## Peptide transporter family 2 (pept-2) in Caenorhabditis elegans

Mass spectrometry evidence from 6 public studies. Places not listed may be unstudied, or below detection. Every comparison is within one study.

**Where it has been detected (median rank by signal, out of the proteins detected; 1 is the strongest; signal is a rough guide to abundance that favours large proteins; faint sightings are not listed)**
whole body — rank 3800 of 5700 (2 studies, 3300 to 4300)

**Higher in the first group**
insoluble protein aggregates from Caenorhabditis elegans; day 6 vs day 0, wild type: 1.8× (n=3)
whole adult C. elegans worms; day 15 vs day 1 of adulthood, wild type: 2.6× (n=4)
whole adult Caenorhabditis elegans worms fed E. coli HT115; adult day 12 vs adult day 2, both control RNAi: 1.7× (n=5)
1-day-old adult Caenorhabditis elegans wild-type worms; cisplatin (300 ug/ml, 6 h) vs untreated: 1.5× (n=4)

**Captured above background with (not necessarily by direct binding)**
streptavidin pull-downs of biotinylated proteins from whole L4/young adult Caenorhabditis elegans MP3 strain; SUTU-7::TurboID pull-down vs SEC-61.B TurboID control: 6× (n=3)
streptavidin pull-downs of biotinylated proteins from whole L4/young adult Caenorhabditis elegans MP3 strain; SUTU-7::TurboID pull-down in maco-1 mutant vs SEC-61.B TurboID control: 8.3× (n=3)